Rattus norvegicus ifitm3 (Interferon-induced transmembrane protein 3) [P26376]

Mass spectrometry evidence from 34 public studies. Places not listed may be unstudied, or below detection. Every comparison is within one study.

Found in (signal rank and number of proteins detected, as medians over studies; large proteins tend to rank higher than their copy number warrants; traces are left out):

  bone marrow mesenchymal stromal cells  rank 560 of 7300 (1 study)
  glomerulus  rank 630 of 6200 (1 study)
  cardiomyocytes  rank 590 of 3500 (2 studies, 350 to 840)
  lung  rank 740 of 5100 (3 studies, 610 to 1100)
  biotube graft  rank 440 of 1600 (1 study)
  spleen  rank 600 of 2600 (1 study)
  atrial cardiomyocytes  rank 800 of 4400 (1 study)
  astrocytes  rank 610 of 2200 (2 studies, 290 to 930)
  cardiac fibroblasts  rank 830 of 2800 (1 study)
  kidney tubules  rank 1800 of 5900 (1 study)
  heart left ventricle  rank 1500 of 3900 (1 study)
  cardiomyocyte-neuron co-culture  rank 1200 of 2500 (1 study)
  muscle  rank 970 of 1400 (1 study)
  kidney  rank 1900 of 5100 (5 studies, 1200 to 3400)
  heart  rank 1800 of 4600 (5 studies, 1000 to 4600)
  skeletal muscle  rank 1600 of 3400 (1 study)
  left atrium  rank 2100 of 5600 (1 study)
  testis  rank 1500 of 2900 (3 studies, 1300 to 2900)
  submandibular gland  rank 2100 of 4700 (1 study)
  right atrium  rank 2400 of 5700 (1 study)
  Sertoli cells  rank 2200 of 4400 (1 study)
  liver  rank 2100 of 3700 (7 studies, 1200 to 2600)
  cerebral cortex  rank 2200 of 3900 (1 study)
  left ventricle  rank 2700 of 5400 (1 study)
  right ventricle  rank 2700 of 5300 (1 study)
  thymus  rank 2600 of 3800 (1 study)

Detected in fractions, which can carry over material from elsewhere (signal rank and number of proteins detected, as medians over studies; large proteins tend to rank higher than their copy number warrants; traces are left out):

  liver, microsomes  rank 1100 of 5400 (1 study)

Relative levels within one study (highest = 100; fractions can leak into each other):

  spleen 100, lung 78, heart 45, liver 36, down to testis 25
  lung 100, skeletal muscle 60, kidney 47, testis 27
  microvascular fragment spheroids 100, tumor cell spheroids 67, angiotumoroids 20

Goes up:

  right cerebral cortex of adult rats | MCAO with 7 days reperfusion vs sham | 2.3× (n=4)
  right cerebral cortex of adult rats | MCAO with 14 days reperfusion vs sham | 2.1× (n=4)

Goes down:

  angiotumoroids of primary rat breast tumor cells co-cultured with adipose-derived microvascular fragments in low-attachment culture vs spheroids of primary rat breast tumor cells grown in low-attachment culture | angiotumoroid (tumor cells plus microvascular fragments) vs tumor cell spheroid | 2.9× (n=4)
  angiotumoroids of primary rat breast tumor cells co-cultured with adipose-derived microvascular fragments in low-attachment culture vs spheroids of rat adipose-derived microvascular fragments grown in low-attachment culture | angiotumoroid (tumor cells plus microvascular fragments) vs microvascular fragment spheroid | 4.7× (n=4)
  membrane-enriched fraction of rat L6 myoblast cell line differentiated into myotubes | 1 day of differentiation vs undifferentiated myoblasts | 2.2× (n=3)
  membrane-enriched fraction of rat L6 myoblast cell line differentiated into myotubes | 3 days of differentiation vs undifferentiated myoblasts | 2.3× (n=3)
  membrane-enriched fraction of rat L6 myoblast cell line differentiated into myotubes | 7-day myotubes vs undifferentiated myoblasts | 3.3× (n=3)
  primary cells from DMBA-induced mammary tumours of female Wistar rats, expanded in culture | 3D spheroid culture vs 2D monolayer culture | 2.4× (n=5)

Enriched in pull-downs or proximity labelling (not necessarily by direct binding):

  streptavidin pull-downs of pacSph-labelled sphingolipid-protein complexes from Sgpl1-knockout rat Ins1E cells | UV crosslinking vs no UV, after pacSph labelling | 3.6× (n=4, technical repeats)
  RFP-Trap pull-downs from neonatal rat ventricular myocytes | PDE2A2-mCherry pull-down vs mCherry alone | quantified only in PDE2A2 bait (n=3)
  RFP-Trap pull-downs from neonatal rat ventricular myocytes | PDE3A1-mCherry pull-down vs mCherry alone | quantified only in PDE3A1 bait (n=3)

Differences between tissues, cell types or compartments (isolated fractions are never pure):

  Rattus norvegicus | C6 glioma cells vs astrocytes | quantified only in Astrocytes alone (n=11)
  Rattus norvegicus | kidney vs lung | 2.3× lower (n=8, technical repeats)
  Rattus norvegicus | tubules vs glomeruli, after ex vivo perifusion | 4.9× lower (n=3)
  Rattus norvegicus | lung vs kidney | 2× higher (n=4)
  Rattus norvegicus | testis vs kidney | 1.6× lower (n=4)